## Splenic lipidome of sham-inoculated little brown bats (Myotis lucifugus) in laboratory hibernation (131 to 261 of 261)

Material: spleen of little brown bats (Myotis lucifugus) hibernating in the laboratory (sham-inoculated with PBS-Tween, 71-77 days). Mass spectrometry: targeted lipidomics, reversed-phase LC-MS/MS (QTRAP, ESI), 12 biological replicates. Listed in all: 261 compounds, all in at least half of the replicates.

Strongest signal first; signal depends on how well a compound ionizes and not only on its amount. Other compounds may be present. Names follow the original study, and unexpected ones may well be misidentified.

| Rank | Name |
| --- | --- |
| 131 | PI 18:1_20:3 |
| 132 | PE 18:1/18:3 |
| 133 | PE P-16:0/18:1 |
| 134 | PE 18:1/22:4 |
| 135 | PE 16:0/16:1 |
| 136 | PI 16:1_18:1 |
| 137 | PE 18:0/22:6 |
| 138 | PE 18:0/22:4 |
| 139 | PE 16:0/16:0 |
| 140 | PE O-18:0/16:1 |
| 141 | PE 18:0/18:3 |
| 142 | PE P-18:0/16:0 |
| 143 | PI 18:0_22:4 |
| 144 | PE P-18:0/20:3 |
| 145 | PC 18:2/22:5 |
| 146 | PE 17:0/18:1 |
| 147 | PE P-16:0/18:2 |
| 148 | FA 12:0 |
| 149 | PI 16:0_18:2 |
| 150 | PC 17:0/22:5 |
| 151 | PI 18:0_18:3 |
| 152 | PE P-18:1/16:0 |
| 153 | FA 14:1 |
| 154 | PE O-18:0/16:0 |
| 155 | PG 18:0_18:1 |
| 156 | FA 22:2 |
| 157 | PE O-16:0/20:4 |
| 158 | PE P-16:0/16:1 |
| 159 | PE O-18:0/20:5 |
| 160 | PE 16:0/22:6 |
| 161 | SM 18:1;O2/22:6 |
| 162 | LPE 16:1 |
| 163 | PI 16:0_20:3 |
| 164 | PI 18:0_18:0 |
| 165 | FA 24:1 |
| 166 | PG 18:1_18:1 |
| 167 | PE 17:0/18:2 |
| 168 | PE P-16:0/22:6 |
| 169 | PI 14:0_18:1 |
| 170 | PE 18:0/16:1 |
| 171 | PE O-18:0/22:4 |
| 172 | PE 16:0/18:3 |
| 173 | PS 16:1_16:1 |
| 174 | PE 16:0/20:3 |
| 175 | PI 18:0/20:2 |
| 176 | PE O-18:0/22:6 |
| 177 | SM 18:1;O2/20:2 |
| 178 | PE 16:0/22:4 |
| 179 | SM 18:1;O2/26:1 |
| 180 | FA 24:0 |
| 181 | SM 18:1;O2/18:2 |
| 182 | LPE 22:5 |
| 183 | FA 18:4 |
| 184 | PE P-16:0/20:3 |
| 185 | PE P-16:0/20:5 |
| 186 | PI 18:1_18:3 |
| 187 | PE O-16:0/22:4 |
| 188 | PI 16:0_16:1 |
| 189 | PE O-16:0/18:1 |
| 190 | LPE 22:6 |
| 191 | LPE 20:1 |
| 192 | PE P-18:0/18:3 |
| 193 | PE 18:0/15:0 |
| 194 | PE 18:0/18:0 |
| 195 | PE O-18:0/20:3 |
| 196 | FA 9:0 |
| 197 | PG 16:0_18:2 |
| 198 | PE 18:1/20:2 |
| 199 | PE 17:0/22:4 |
| 200 | PE O-18:0/18:3 |
| 201 | PE O-16:0/22:6 |
| 202 | PE 17:0/22:5 |
| 203 | PS 16:0_18:1 |
| 204 | PG 18:1_18:2 |
| 205 | LPE 20:3 |
| 206 | PS 18:0_18:2 |
| 207 | PE 18:0/16:0 |
| 208 | PG 18:0_18:2 |
| 209 | PE 18:2/18:3 |
| 210 | PE O-16:0/18:2 |
| 211 | LPE 22:4 |
| 212 | PI 16:0_16:0 |
| 213 | SM 18:1;O2/26:0 |
| 214 | SM 18:1;O2/20:5 |
| 215 | PI 18:2_18:2 |
| 216 | PE P-18:2/22:6 |
| 217 | PI 18:0_20:2 |
| 218 | PE P-18:0/18:0 |
| 219 | PE O-16:0/16:1 |
| 220 | PE 18:0/20:2 |
| 221 | PE O-16:0/20:5 |
| 222 | PE P-16:0/16:0 |
| 223 | PG 16:0_20:2 |
| 224 | PE O-16:0/16:0 |
| 225 | SM 18:1;O2/18:4 |
| 226 | SM 18:1;O2/22:5 |
| 227 | PG 16:1/18:1 |
| 228 | PG 16:0_18:0 |
| 229 | PC 20:0/22:6 |
| 230 | SM 18:1;O2/18:3 |
| 231 | PE 15:0/20:2 |
| 232 | SM 18:1;O2/20:3 |
| 233 | PE P-18:0/20:1 |
| 234 | LPE 18:3 |
| 235 | LPE 22:1 |
| 236 | SM 18:1;O2/22:4 |
| 237 | PE 16:0/20:1 |
| 238 | LPE 20:0 |
| 239 | PI 20:0_20:3 |
| 240 | PE 18:2/20:2 |
| 241 | PE 16:0/20:2 |
| 242 | LPE 22:0 |
| 243 | PI 16:1_18:2 |
| 244 | PG 16:0_20:3 |
| 245 | FA 11:0 |
| 246 | PI 18:2_20:1 |
| 247 | FA 13:0 |
| 248 | LPE 15:0 |
| 249 | PE 14:0/20:4 |
| 250 | LPE 24:0 |
| 251 | PE 14:0/18:2 |
| 252 | LPE 24:1 |
| 253 | PG 16:1_18:2 |
| 254 | PE P-16:0/20:1 |
| 255 | PE O-16:0/18:3 |
| 256 | PE P-16:0/18:0 |
| 257 | PE 16:0/14:0 |
| 258 | PI 16:1_16:1 |
| 259 | PE 14:0/16:1 |
| 260 | PG 14:0_16:0 |
| 261 | PI 16:0_20:1 |